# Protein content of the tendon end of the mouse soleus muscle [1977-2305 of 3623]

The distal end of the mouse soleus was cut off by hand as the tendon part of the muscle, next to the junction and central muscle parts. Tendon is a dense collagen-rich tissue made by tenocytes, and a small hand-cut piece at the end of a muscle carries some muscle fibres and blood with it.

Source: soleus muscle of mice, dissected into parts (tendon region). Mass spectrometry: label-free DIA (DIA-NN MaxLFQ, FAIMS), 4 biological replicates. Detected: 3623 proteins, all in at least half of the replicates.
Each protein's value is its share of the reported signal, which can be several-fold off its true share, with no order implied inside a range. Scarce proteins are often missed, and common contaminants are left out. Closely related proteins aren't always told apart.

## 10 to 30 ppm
- Abcf2
- Acad11
- Acox1
- Adam17
- Adprs
- Afg1l
- Ago2
- Aifm2
- Akr7a2
- Aldh1l2
- Alg2
- Amdhd2
- Amotl1
- Ankfy1
- Ano6
- Ap1m1
- Ap3d1
- Ap3m1
- Ap3s1
- Apoo
- Arfgap2
- Arfgap3
- Arhgdib
- Arpp19
- Arrb1
- Atp6v1b2
- Azgp1
- Bcam
- Bcs1l
- Bola1
- Bphl
- Bub3
- C1qa
- C1qb
- Cad
- Camk1
- Ccar1
- Ccdc22
- Ccdc25
- Ccs
- Cd163
- Cd300lg
- Cdv3
- Cgn
- Chchd6
- Cherp
- Chordc1
- Cirbp
- Clcc1
- Clpb
- Cnpy3
- Cobl
- Col11a1
- Cops6
- Cops7a
- Copz1
- Cox6a2
- Cpb2
- Cpne3
- Creld1
- Ctnnd1
- Cul2
- Cuta
- Dcakd
- Dctn3
- Ddx17
- Dek
- Denr
- Dglucy
- Dhx15
- Dmtn
- Dnajc5
- Dnajc8
- Dnajc9
- Dpp3
- Dpp8
- Drg2
- Dtd1
- Dtna
- Eepd1
- Efr3a
- Ehd3
- Eif2a
- Eif2b1
- Eif3f
- Eif3h
- Emc2
- Emc8
- Enpp3
- Erap1
- Ewsr1
- Exosc8
- Ezr
- F11r
- Fahd1
- Fam114a1
- Fam234a
- Fam3c
- Fbp2
- Fdps
- Fen1
- Fhip2a
- Flii
- Galk2
- Ggct
- Ggt5
- Gja1
- Glyr1
- Gnpat
- Gns
- Gpt
- Hccs
- Hdac1
- Hebp1
- Homer1
- Homer2
- Hspa4l
- Hsph1
- Htatsf1
- Htra2
- Hypk
- Ifi35
- Igf2r
- Igfbp7
- Igsf8
- Ik
- Inf2
- Ints3
- Irf2bp2
- Ist1
- Itga11
- Itgb5
- Jam3
- Kctd12
- Klc1
- Kpna4
- Lama5
- Ldah
- Lgmn
- Lmod2
- Lox
- Lpin1
- Lrrc57
- Lsm6
- Lsp1
- Lzic
- Man2c1
- Map1a
- Map1lc3a
- Map2k4
- Mapk9
- Mapkapk2
- Mapre3
- Mark2
- Masp2
- Mbl1
- Mcat
- Meltf
- Meox2
- Metap2
- Mgll
- Mia2
- Mical1
- Mix23
- Mmab
- Mrc2
- Mrpl11
- Mrpl44
- Mrpl45
- Mrps22
- Mrps23
- Mrps25
- Mrps35
- Mtco1
- Myef2
- Myo1e
- Naa35
- Nab2
- Ncstn
- Ndrg1
- Ndufa1
- Ndufa13
- Ndufaf7
- Nes
- Niban2
- Nipsnap1
- Nmt1
- Nolc1
- Nop58
- Nr3c1
- Nrdc
- Nrp1
- Nsdhl
- Nt5c
- Nt5dc3
- Nudc
- Nudt5
- Nup133
- Nup35
- Nup54
- Nup98
- Oxa1l
- P01878 – Ig alpha chain C region
- P2rx7
- P3h1
- Pabpn1
- Paics
- Palmd
- Parp1
- Parp4
- Pbxip1
- Pcolce2
- Pcyt2
- Pdcd10
- Pdlim4
- Pfdn1
- Pfdn6
- Phldb1
- Phyhd1
- Phykpl
- Pi4ka
- Pin1
- Pkia
- Plaa
- Plcd1
- Plgrkt
- Pnpt1
- Pon2
- Ppox
- Ppp1r12c
- Ppp1r2
- Ppp1r8
- Ppp6c
- Ppt1
- Prkag1
- Prpf6
- Prph
- Prr33
- Prrc2a
- Prrc2c
- Prrx1
- Pter
- Pxn
- Qsox1
- Rab1b
- Rab27a
- Rab3a
- Rab4b
- Rab8a
- Rai14
- Ranbp3
- Reep3
- Rhob
- Rnh1
- Rnps1
- Rock2
- Rpl14
- Rps6ka3
- RtcA
- Rtn4ip1
- S100a1
- Sap18
- Sars2
- Sccpdh
- Sdf4
- Sec63
- Sf3b3
- Sgta
- Sh3bgrl3
- Shoc2
- Sirpa
- Skic8
- Slc12a4
- Slc27a4
- Slirp
- Smpdl3a
- Smu1
- Snrnp200
- Snrpb2
- Snrpc
- Snrpd1
- Snw1
- Snx6
- Sorbs3
- Sort1
- Spcs2
- Spon2
- Srp14
- Srpx2
- Srsf1
- Ssbp1
- Stat1
- Stub1
- Stx4
- Stx7
- Stxbp3
- Sun1
- Swap70
- Tars1
- Tcerg1
- Tdrd3
- Tgfb1
- Thop1
- Thyn1
- Tmbim6
- Tollip
- Top1
- Trnt1
- Tsg101
- Tsr2
- Uap1l1
- Ube2h
- Ube2z
- Ubl4a
- Ubxn1
- Uck1
- Unc45b
- Usp15
- Usp47
- Usp7
- Vmp1
- Vps36
- Vps45
- Vps4b
- Vwa1
- Wdr5
- Wnk1
- Xpo1
- Zfpl1